Title: Beta-1,4-galactosyltransferase 4 (B4GALT4), Homo sapiens

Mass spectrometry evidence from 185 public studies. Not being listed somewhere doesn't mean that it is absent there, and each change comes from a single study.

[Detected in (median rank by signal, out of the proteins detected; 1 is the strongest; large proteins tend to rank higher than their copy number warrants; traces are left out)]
  A549-ACE2 cells (Homo sapiens with Severe acute respiratory syndrome-related coronavirus); no. 1400 of 5700 (1 study)
  semen; no. 800 of 1800 (1 study)
  A549 cells (Homo sapiens with Simian adenovirus Y25 with Severe acute respiratory syndrome coronavirus 2); no. 1500 of 6400 (1 study)
  pancreatic stellate cells; no. 1400 of 4200 (1 study)
  A549-ACE2 cells; no. 1700 of 6000 (2 studies, 1300 to 2100)
  A549 cells (Homo sapiens with Influenza A virus); no. 2200 of 8600 (3 studies, 2200 to 6300)
  induced hepatocytes; no. 1800 of 5900 (1 study)
  dermal fibroblasts; no. 1900 of 6400 (3 studies, 1800 to 3100)
  A549-ACE2 cells (Homo sapiens with Severe acute respiratory syndrome coronavirus 2); no. 1900 of 6000 (2 studies, 1400 to 2400)
  fibroblasts (Homo sapiens with Human betaherpesvirus 5); no. 2200 of 6900 (1 study)
  uterine fluid; no. 1300 of 2400 (1 study)
  hepatic progenitor cells; no. 1600 of 3400 (1 study)
  RERF-LC-KJ cells; no. 1600 of 3300 (1 study)
  Huh7 cells (Homo sapiens with Severe acute respiratory syndrome coronavirus 2); no. 2500 of 7600 (1 study)
  OVCAR-3 cells; no. 2500 of 7300 (1 study)
  NCI-H1568 cells; no. 2500 of 7200 (1 study)
  colon goblet cells; no. 2500 of 6800 (1 study)
  naive pluripotent stem cells; no. 2100 of 4300 (1 study)
  iPSC-derived midbrain progenitor cells; no. 2600 of 6700 (1 study)
  hESC-derived organoids; no. 2700 of 7200 (1 study)
  iPSC-derived astrocytes; no. 2700 of 6900 (2 studies, 1500 to 4000)
  bronchial epithelial cells; no. 2200 of 4600 (2 studies, 670 to 3800)
  PEO1 cells; no. 2700 of 6300 (1 study)
  articular chondrocytes; no. 2900 of 7200 (1 study)
  Huh7 cells (Homo sapiens with MERS coronavirus); no. 2800 of 6900 (1 study)
  transplanted colon organoids; no. 2800 of 6700 (1 study)
  NCI-H660 cells; no. 3300 of 9500 (1 study)
  tear fluid; no. 1900 of 3000 (3 studies, 1100 to 1900)
  IMR-90 cells; no. 3000 of 7500 (1 study)
  OV231 cells; no. 3000 of 7200 (1 study)
  cerebral organoids; no. 3100 of 7800 (1 study)
  BT-20 cells; no. 3200 of 8100 (1 study)
  HCC1937 cells; no. 2300 of 4100 (1 study)
  N/TERT-1 keratinocytes; no. 3000 of 6900 (1 study)
  OE33 cells; no. 2600 of 5500 (1 study)
  A549 cells (Homo sapiens with Human adenovirus C serotype 5); no. 2700 of 5600 (1 study)
  HaCaT cells; no. 2700 of 5800 (1 study)
  skin; no. 2100 of 3400 (1 study)
  HaCaT cells (Homo sapiens with Human alphaherpesvirus 1); no. 2800 of 5800 (1 study)
  bronchoalveolar lavage fluid; no. 2500 of 4600 (1 study)
  fibroblasts; no. 3200 of 7200 (2 studies, 2200 to 4100)
  A549 cells; no. 3100 of 6700 (18 studies, middle half 2600 to 4000)
  Caco-2 cells (Homo sapiens with Severe acute respiratory syndrome coronavirus 2); no. 3300 of 7400 (1 study)
  pancreatic islets; no. 3300 of 6900 (1 study)
  Calu-3 cells; no. 3400 of 7400 (1 study)
  LNCaP cells; no. 2900 of 5100 (2 studies, 1800 to 4000)
  midbrain organoids; no. 3200 of 6300 (1 study)
  iPSC-derived cardiac cells; no. 3400 of 6800 (1 study)
  HFF-1 cells (Homo sapiens with Human betaherpesvirus 5); no. 2900 of 5100 (1 study)
  germinal vesicle oocytes; no. 3300 of 6000 (1 study)
  hepatic stellate cells; no. 3500 of 6400 (1 study)
  293T cells (Homo sapiens with Severe acute respiratory syndrome coronavirus 2); no. 3800 of 7600 (1 study)
  foreskin fibroblasts; no. 4100 of 9000 (1 study)
  HFFF-TERT fibroblasts (Homo sapiens with human cytomegalovirus); no. 3300 of 5800 (1 study)
  293T cells; no. 3800 of 7600 (1 study)
  colon; no. 3300 of 5600 (2 studies, 2300 to 4200)
  Huh7 cells; no. 3900 of 7900 (6 studies, 2400 to 4800)
  iPSC-derived cardiomyocytes; no. 4600 of 11000 (1 study)
  HFFF-TERT fibroblasts (Homo sapiens with Human betaherpesvirus 5); no. 3700 of 7000 (2 studies, 3600 to 3800)
  HFF-1 cells; no. 3300 of 5400 (1 study)
  bronchial epithelial cells (Homo sapiens with Severe acute respiratory syndrome-related coronavirus); no. 3300 of 5400 (1 study)
  intestinal organoid monolayers (Homo sapiens with microbial community); no. 3600 of 6300 (1 study)
  bronchial epithelial cells (Homo sapiens with Severe acute respiratory syndrome coronavirus 2); no. 3300 of 5400 (1 study)
  Huh7 cells (Homo sapiens with SARS coronavirus); no. 3700 of 6500 (1 study)
  pancreas; no. 3600 of 6200 (1 study)
  Caco-2 cells; no. 3300 of 5200 (3 studies, 3100 to 3500)
  induced pluripotent stem cells; no. 4100 of 7800 (11 studies, middle half 3200 to 4800)
  fibroblasts (Homo sapiens with human cytomegalovirus); no. 3800 of 6600 (1 study)
  T47D cells; no. 3400 of 5300 (2 studies, 2600 to 4300)
  embryonic stem cells; no. 4300 of 8100 (4 studies, 3400 to 5800)
  prostate cancer cells; no. 4300 of 8400 (2 studies, 2900 to 5700)
  pancreatic duct-like organoids; no. 3400 of 5200 (2 studies, 2800 to 4100)
  D283 Med cells; no. 4600 of 9600 (1 study)
  COR-L24 cells; no. 4400 of 8500 (1 study)
  jejunal enterocytes; no. 3800 of 6200 (1 study)
  A549 cells (Homo sapiens with Severe acute respiratory syndrome coronavirus 2); no. 3600 of 5500 (2 studies, 2400 to 4800)
  mesangial cells; no. 4000 of 6800 (1 study)
  trophectoderm-like cells; no. 4700 of 8600 (1 study)
  BT-549 cells; no. 4200 of 7000 (1 study)
  mammary xenograft tumor (Homo sapiens with Mus musculus); no. 4600 of 8300 (1 study)
  pluripotent stem cells; no. 3800 of 5600 (1 study)
  embryoid bodies; no. 4300 of 7200 (1 study)
  colorectal tumor; no. 5200 of 10000 (1 study)
  Calu-3 cells (Homo sapiens with Severe acute respiratory syndrome coronavirus 2); no. 4500 of 7400 (2 studies, 3900 to 5100)
  TT cells; no. 4700 of 8100 (1 study)
  HUVEC-CS cells; no. 4100 of 5900 (1 study)
  pancreatic tumor; no. 4800 of 8200 (2 studies, 4400 to 5200)
  placenta barrier model; no. 4400 of 7000 (1 study)
  kidney; no. 4300 of 6400 (1 study)
  A-498 cells; no. 4600 of 7400 (1 study)
  MCF7 cells; no. 4700 of 7700 (2 studies, 4300 to 5100)
  gastric cancer cell lines; no. 4800 of 7500 (1 study)
  colon organoids; no. 4800 of 7400 (1 study)
  SH-SY5Y cells; no. 5100 of 8400 (4 studies, 4900 to 5200)
  U2OS cells; no. 4800 of 7400 (1 study)
  jejunal mucosa; no. 4500 of 6400 (1 study)
  KYSE-270 cells; no. 5100 of 8300 (1 study)
  CD4+ T cells; no. 4900 of 7700 (1 study)
  SW1463 cells; no. 5300 of 8600 (1 study)
  cholangiocytes; no. 4900 of 7500 (1 study)
  lymphoma cell lines; no. 5400 of 9100 (1 study)
  valve interstitial cells; no. 5000 of 7600 (1 study)
  ARPE-19 cells; no. 5200 of 8300 (1 study)
  PANC-1 cells; no. 5400 of 8600 (1 study)
  HT-1080 cells; no. 5500 of 8900 (1 study)
  1BR3-hTERT cells; no. 5100 of 7400 (1 study)
  kidney tubular epithelial cells; no. 5700 of 9200 (1 study)
  HAP1 cells; no. 5700 of 9000 (2 studies, 5400 to 6000)
  PSN1 cells; no. 5700 of 8900 (1 study)
  head and neck squamous cell carcinoma tumor; no. 5900 of 9200 (1 study)
  1321N1 cells; no. 6600 of 11000 (1 study)
  Merkel cell carcinoma xenograft tumor (Homo sapiens with Mus musculus); no. 7100 of 11000 (1 study)
  SK-MEL-28 cells; no. 7200 of 11000 (1 study)
  HCT116 cells; no. 7500 of 11000 (1 study)

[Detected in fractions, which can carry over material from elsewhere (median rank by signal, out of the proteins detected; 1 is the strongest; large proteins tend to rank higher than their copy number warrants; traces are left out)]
  HEK293T cells, culture medium; no. 130 of 1600 (1 study)
  colorectal cancer organoids, culture medium; no. 270 of 3700 (1 study)
  Expi293F cells, extracellular vesicles; no. 340 of 2900 (1 study)
  WI-26 fibroblasts, culture medium; no. 320 of 2000 (1 study)
  HEK293T cells, extracellular vesicles; no. 460 of 2500 (1 study)
  LNCaP cells, extracellular vesicles; no. 620 of 3800 (1 study)
  nasal epithelial cells, mucus; no. 640 of 4000 (1 study)
  SUIT-2 cells, culture medium; no. 480 of 1900 (1 study)
  iPSC-derived astrocytes, culture medium; no. 630 of 3100 (1 study)
  bronchial epithelial cells, mucus; no. 800 of 4000 (1 study)
  A549 cells, early endosomes (Homo sapiens with Influenza A virus); no. 1100 of 7400 (1 study)
  fibroblasts, organelles; no. 1500 of 6700 (1 study)
  fibroblasts, organelles (Homo sapiens with Murine respirovirus); no. 1500 of 6700 (1 study)
  HBEC34-KT cells, culture medium; no. 1500 of 5000 (1 study)

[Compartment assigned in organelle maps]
  Golgi apparatus, including endosome and lysosome; MCF7 cells, NCI-H322 cells, U251 cells
  Golgi apparatus; iNeurons

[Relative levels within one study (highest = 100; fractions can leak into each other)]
  biliary tract cancer cell lines 100, upper aerodigestive tract cancer cell lines 40, urinary tract cancer cells 36, stomach cancer cell lines 34, down to haematopoietic and lymphoid cancer cell lines 13
  HCC1937 cells 100, HCC1954 cells 65, HCC70 cells 53, HCC1569 cells 46, down to SK-BR-3 cells 33
  BT-20 cells 100, CAL-51 cells 50, HCC1419 cells 42, T47D cells 41, down to MDA-MB-157 cells 28
  HCC1937 cells 100, MDA-MB-468 cells 79, SUM185PE cells 39, BT-549 cells 37, down to HCC1599 cells 26
  TANOUE cells 100, MOLT-16 cells 96, TALL-104 cells 95, PEER cells 86, down to REH cells 32
  COR-L24 cells 100, TT cells 73, KYSE-270 cells 49, SU.86.86 cells 31
  HuH-6 cells 100, Huh7 cells 77, SNU-182 cells 56, PH5CH hepatocytes 22, down to SNU-387 cells 8
  Huh-6 cells 100, Huh7 cells 77, SNU-182 cells 56, PH5CH cells 22, down to SNU-387 cells 8
  fractions of neural stem cells: cytosol 100, whole 94, nucleus 45

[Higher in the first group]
  osteogenic induction for 14 days vs growth medium (day 0), mock control cells, in human ASC/TERT1 adipose-derived mesenchymal stem cells carrying an empty vector: 2.7-fold (n=3)
  goblet cells vs stem cells, in goblet cells of human colon organoids grown in vitro vs stem cells of human colon organoids grown in vitro: 1.6-fold (n=3)
  microsatellite stable colorectal cancer vs healthy colon, in newly synthesized secreted proteins in culture medium of patient-derived colon organoids: 9.8-fold (n=3)
  Torin plus ATR inhibitor vs Torin alone, in cultured human cells (FamB set): 1.5-fold (n=4)
  neoplastic parenchyma vs histologically healthy acinar parenchyma, in microdissected parenchymal regions of pancreas from pancreatic ductal adenocarcinoma patients: 3.6-fold (n=9)
  auxin-induced UPF1 depletion (15 h) vs DMSO, in human HCT116 cells with auxin-inducible degron-tagged UPF1: 1.9-fold (n=5)
  auxin-induced UPF1 depletion (24 h) vs DMSO, in human HCT116 cells with auxin-inducible degron-tagged UPF1: 1.6-fold (n=4)
  chronic heat stress 39 °C for 4 days vs 37 °C, wild type, in human HEK293T cells: 1.8-fold (n=3)
  HCMV infection (72 h) vs mock, in wild-type cells, in human HFF-1 foreskin fibroblasts: 1.5-fold (n=4)
  vaccinia virus infection (18 h) vs mock, in human HFFF-TERT fibroblasts, cell-surface glycoprotein enrichment: 2.3-fold (n=2)
  Torin2 (24 h) vs DMSO, in human HMC3 microglial cells: 1.9-fold (n=3)
  induced hepatocytes vs iPSCs, both control, in induced hepatocytes differentiated from human iPSCs in culture vs human induced pluripotent stem cells: 2.5-fold (n=5)
  ATG12 knockout vs wild type, in human H9 embryonic stem cell-derived induced neurons at day 20 of differentiation: 1.6-fold (n=4)
  day 4 of differentiation vs day 0 iPSCs, in human Ff-I01 iPSCs differentiated into hepatocyte-like cells in 2D culture: 2.7-fold (n=2)
  day 7 of differentiation vs day 0 iPSCs, in human Ff-I01 iPSCs differentiated into hepatocyte-like cells in 2D culture: 2.5-fold (n=3)
  day 9 of differentiation vs day 0 iPSCs, in human Ff-I01 iPSCs differentiated into hepatocyte-like cells in 2D culture: 3.7-fold (n=3)
  day 11 of differentiation vs day 0 iPSCs, in human Ff-I01 iPSCs differentiated into hepatocyte-like cells in 2D culture: 7.7-fold (n=3); this study has 3 more such comparisons
  basal-out suspension culture vs Matrigel culture, both in differentiation medium for 6 days, in human jejunal enteroids derived from adult stem cells: 11-fold (n=4)
  apical-out suspension culture vs Matrigel culture, both in differentiation medium for 6 days, in human jejunal enteroids derived from adult stem cells: 11-fold (n=4)
  long-term estrogen-deprived (LTED) vs parental, both serum-starved and unstimulated, in human MCF7 breast cancer cells: 1.9-fold (n=3)
  long-term estrogen deprivation vs parental regular medium, in human MCF7 breast cancer cells: 1.7-fold (n=3)
  DOT1L inhibitor plus EZH2 inhibitor vs DMSO, in human OCI-Ly8 diffuse large B cell lymphoma cells: 1.6-fold (n=4)
  day 59 duct-like organoids vs day 13 pancreatic progenitors, in pancreatic cells differentiated in vitro from human embryonic stem cell line HUES8: 1.6-fold (n=3)
  500 nM brequinar (7 days) vs DMSO, in human PaTu-8902 pancreatic cancer cells: 1.6-fold (n=3)
  5 uM brequinar (7 days) vs DMSO, in human PaTu-8902 pancreatic cancer cells: 1.4-fold (n=3)
  PC3 prostate cancer cells vs benign RWPE-1 cells, both in MEM, in human PC3 prostate cancer cells vs human RWPE-1 benign prostate epithelial cells: 2.1-fold (n=3)
  day 18 vs day 0 of neuronal induction, 2D culture, in human ReNcell neural stem cells differentiated into neurons: 1.7-fold (n=2)
  day 8 vs day 0 of neuronal induction, 3D culture, in human ReNcell neural stem cells differentiated into neurons: 1.7-fold (n=2)
  day 18 vs day 0 of neuronal induction, 3D culture, in human ReNcell neural stem cells differentiated into neurons: 2.4-fold (n=2)
  palbociclib 6 days vs 2 days, in human RPE1 cells arrested in G1 with palbociclib: 1.4-fold (n=3)
  10 µM TCBPA vs DMSO (8 days), in in vitro differentiated human SGBS adipocytes: 2-fold (n=4)
  retinoic acid in 10% FBS for 6 days vs undifferentiated, in human SH-SY5Y neuroblastoma cells: 5.4-fold (n=3)
  retinoic acid then retinoic acid plus TPA in 10% FBS for 6 days vs undifferentiated, in human SH-SY5Y neuroblastoma cells: 2.4-fold (n=3)
  retinoic acid in 3% FBS for 6 days vs undifferentiated, in human SH-SY5Y neuroblastoma cells: 3.5-fold (n=3)
  GRASP55 knockout vs wild type, in secreted proteins in culture medium of human WI-26 fibroblasts: 1.7-fold (n=4)

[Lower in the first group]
  PRDX6 knockdown vs control siRNA, in human A549 lung carcinoma cells: quantified only in Control (n=3)
  tubercidin vs DMSO, SARS-CoV-2 infected, in human A549-ACE2 cells: quantified only in SARS-CoV-2 DMSO (n=4)
  colorectal cancer tumor vs adjacent normal tissue, in colon tissue from colorectal cancer patients: 1.6-fold (n=45)
  cortical organoids (IDMA medium) vs undifferentiated iPSCs, in 10-week cortical organoids differentiated from human induced pluripotent stem cells vs human induced pluripotent stem cells (UCLiOO017-A-1 line): 3.1-fold (n=3)
  cortical organoids (BrainPhys medium) vs undifferentiated iPSCs, in 10-week cortical organoids differentiated from human induced pluripotent stem cells vs human induced pluripotent stem cells (UCLiOO017-A-1 line): 3.3-fold (n=3)
  rosiglitazone vs solvent control, in adipocytes differentiated in culture from stromal vascular fraction cells of human subcutaneous adipose tissue: 4.2-fold (n=7)
  3D bioreactor vs 2D plate culture, supermeres, in conditioned medium of human DiFi colorectal cancer cells: quantified only in Supermere 2D (n=3)
  hypoxia (1% O2, 1 week) vs normoxia (21% O2), in human HEK293 wild-type cells: 1.5-fold (n=3)
  HNF4A DNA-binding domain deletion vs wild type, at day 9, in hepatic progenitor cells (day 9 of differentiation) derived from human embryonic stem cells: 8.4-fold (n=4)
  Inflachromene (5 days) vs untreated, in proliferative early-passage human IMR90 lung fibroblasts: 1.7-fold (n=3)
  day 1 vs day 0 of neuronal differentiation, in H9 human embryonic stem cells differentiating into induced neurons by NGN2 induction: 1.5-fold (n=2)
  day 4 vs day 0 of neuronal differentiation, in H9 human embryonic stem cells differentiating into induced neurons by NGN2 induction: 1.9-fold (n=2)
  day 6 vs day 0 of neuronal differentiation, in H9 human embryonic stem cells differentiating into induced neurons by NGN2 induction: 2.6-fold (n=2)
  day 8 vs day 0 of neuronal differentiation, in H9 human embryonic stem cells differentiating into induced neurons by NGN2 induction: 2.2-fold (n=2); this study has 2 more such comparisons
  iPSC 201B7 vs parental dermal fibroblasts, in human induced pluripotent stem cells 201B7 vs human dermal fibroblasts HDF1388 in culture: 2.8-fold (n=3)
  passage 0 vs day 17 of differentiation, in human induced pluripotent stem cells differentiated into keratinocytes in culture: 1.5-fold (n=5)
  day 14 of neuronal differentiation vs undifferentiated iPSCs, in human KOLF2.1J iPSCs differentiated into neurons in culture: 1.9-fold (n=5)
  day 28 of neuronal differentiation vs undifferentiated iPSCs, in human KOLF2.1J iPSCs differentiated into neurons in culture: 1.9-fold (n=5)
  erdafitinib-resistant vs parental, in human JMSU1 bladder cancer cells: 2.5-fold (n=3)
  differentiation day 1 (24 h) vs proliferating myoblasts (day -1), in immortalized human KM155C25 skeletal muscle satellite cells: 1.5-fold (n=3)
  differentiation day 4 (96 h) vs proliferating myoblasts (day -1), in immortalized human KM155C25 skeletal muscle satellite cells: 1.4-fold (n=3)
  palbociclib (7 days) vs DMSO, in serum-free culture medium of human MDA-MB-231 breast cancer cells: 1.4-fold (n=3)
  radioresistant OE33R vs parental radiosensitive OE33P, in human OE33 oesophageal adenocarcinoma cells: 2.4-fold (n=4)
  RMC-7977 (168 h) vs DMSO, in human PANC-1 pancreatic cancer cells: 1.7-fold (n=3)
  12 h after enzymatic dissociation vs undissociated monolayer, in human induced pluripotent stem cell-derived retinal pigment epithelium monolayers: 1.6-fold (n=3)
  48 h after enzymatic dissociation vs undissociated monolayer, in human induced pluripotent stem cell-derived retinal pigment epithelium monolayers: 1.3-fold (n=3)
  VZV infection (48 h) vs uninfected, in human SK-N-BE2 neuroblastoma cells: 2.1-fold (n=12)
  TBXT-inhibiting DARPin D4 vs control DARPin E3_5, both with non-targeting sgRNA, in human UM-Chor1 chordoma cells expressing Cas9: 2.5-fold (n=3)
  TBXT-inhibiting DARPin D4 vs control DARPin E3_5, both with IGFBP3 knockout, in human UM-Chor1 chordoma cells expressing Cas9: 2.4-fold (n=3)
  reconditioning with whole blood vs decellularized, in tissue-engineered human veins: 1.7-fold (n=15)

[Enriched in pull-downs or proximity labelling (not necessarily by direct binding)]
  HA-calnexin pull-down vs HA tag alone, mock-infected, in anti-HA pull-downs from human A549 cells constitutively expressing HA-tagged proteins: quantified only in CNX mock (n=4)
  HA-SARS-CoV-2 ORF3 pull-down vs control pull-down, in anti-HA pull-downs from human A549 cells expressing HA-tagged viral proteins: 4.2-fold (n=4)
  HA-SARS-CoV-2 ORF8 pull-down vs control pull-down, in anti-HA pull-downs from human A549 cells expressing HA-tagged viral proteins: 12-fold (n=4)
  HA-SARS-CoV ORF8 pull-down vs control pull-down, in anti-HA pull-downs from human A549 cells expressing HA-tagged viral proteins: 3.6-fold (n=4)
  nanoparticle set A enrichment vs no nanoparticles, in human cerebrospinal fluid peptides in the flow-through of mixed-mode anion exchange glycopeptide enrichment: quantified only in Nanoparticle A (n=2)

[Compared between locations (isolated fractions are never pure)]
  late vs early endosomes, infected without amphotericin B, in Homo sapiens A549 cells: 2.6-fold lower (n=3)
  FOXJ1-positive vs FOXJ1-negative epithelium, in laser-microdissected epithelial cells from human fallopian tube lesions and high-grade serous carcinoma: 1.6-fold higher (n=25)
  hiPS cells vs HEK293 cells, both carrying inducible KRAB-dCas9, in Homo sapiens: 16-fold higher (n=3)
  nucleus vs whole cell input, in human neural stem cells: 2.1-fold lower (n=4)
  nucleus vs cytosol, in human neural stem cells: 2.2-fold lower (n=4)
  islets vs exocrine tissue, non-pregnant, in Homo sapiens: 2.4-fold higher (n=6)